**TNNI2 Troponin I, fast skeletal muscle, Homo sapiens [P48788]**

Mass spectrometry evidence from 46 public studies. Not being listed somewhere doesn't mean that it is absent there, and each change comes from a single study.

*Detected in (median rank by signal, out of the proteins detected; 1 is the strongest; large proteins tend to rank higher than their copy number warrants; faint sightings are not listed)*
• type 2 skeletal muscle fibers	no. 27 of 1900 (1 study)
• skeletal muscle fibers	no. 51 of 2200 (7 studies, 17 to 180)
• skeletal muscle	no. 53 of 2100 (16 studies, middle half 38 to 88)
• soleus muscle	no. 120 of 4700 (2 studies, 65 to 180)
• skeletal muscle interstitial fluid	no. 36 of 380 (1 study)
• muscle-tendon tissue	no. 110 of 3000 (1 study)
• Huh7 xenograft tumor (Homo sapiens with Mus musculus)	no. 620 of 4400 (1 study)
• type 1 skeletal muscle fibers	no. 420 of 1900 (1 study)
• stool	no. 220 of 370 (1 study)
• myotubes	no. 1000 of 2500 (1 study)
• surgical drain fluid	no. 970 of 1700 (1 study)
• decidua	no. 1000 of 1900 (1 study)
• oral squamous cell carcinoma	no. 1700 of 4600 (1 study)
• oral squamous cell carcinoma tissue	no. 1100 of 1700 (1 study)
• midbrain organoids	no. 2400 of 6300 (1 study)
• skull	no. 2900 of 5100 (1 study)
• head and neck squamous cell carcinoma tumor	no. 4400 of 9200 (1 study)
• iPSC-derived myoblasts	no. 3400 of 5700 (1 study)
• VL-17A cells	no. 3600 of 6100 (1 study)
• metastatic pancreatic ductal adenocarcinoma tumor	no. 4100 of 7000 (1 study)

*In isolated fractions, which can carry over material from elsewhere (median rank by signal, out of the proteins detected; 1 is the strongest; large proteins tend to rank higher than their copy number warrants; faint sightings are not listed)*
• skeletal muscle, mitochondria-enriched fraction	no. 140 of 1100 (1 study)

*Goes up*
• human embryonic stem cell-derived skeletal muscle myotubes (GENEA016 line) differentiated in culture | testosterone, follistatin and myokine cocktail combined vs untreated | 2.4× (n=3)
• human Huh7 hepatoma cells | 10 mM FAC with copper vs 10 mM FAC alone | 1.6× (n=4)
• immortalized human KM155C25 skeletal muscle satellite cells | differentiation day 2 (48 h) vs proliferating myoblasts (day -1) | 1.9× (n=3)
• immortalized human KM155C25 skeletal muscle satellite cells | differentiation day 3 (72 h) vs proliferating myoblasts (day -1) | 5.1× (n=3)
• immortalized human KM155C25 skeletal muscle satellite cells | differentiation day 4 (96 h) vs proliferating myoblasts (day -1) | 10× (n=3)
• primary human myotubes differentiated in culture from skeletal muscle myoblasts in serum-free medium | IGF1 supplementation vs none, day 3 of differentiation | 61× (n=4)
• primary human myotubes differentiated in culture from skeletal muscle myoblasts in serum-free medium | IGF1 supplementation vs none, day 5 of differentiation | 7.6× (n=4)
• primary human myotubes differentiated in culture from skeletal muscle myoblasts in serum-free medium | IGF1 supplementation vs none, day 7 of differentiation | 4.2× (n=4)
• primary human myotubes differentiated in culture from skeletal muscle myoblasts in serum-free medium | IGF1 supplementation vs none, day 8 of differentiation | 4.3× (n=4); this study has 4 more such comparisons

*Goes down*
• vastus lateralis skeletal muscle of adult men | long-term endurance training vs untrained, in men | 1.3× (n=9)

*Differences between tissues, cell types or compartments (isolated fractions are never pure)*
• Homo sapiens skeletal muscle | type II vs type I fibers, before training | 90× higher (n=12)
• Homo sapiens skeletal muscle | type II vs type I fibers, before training | 27× higher (n=12)
• Homo sapiens skeletal muscle fibers | fast-twitch vs slow-twitch fibers, before training | 13× higher (n=5)
• Homo sapiens | type 2 vs type 1 fibres, before training | 26× higher (n=4)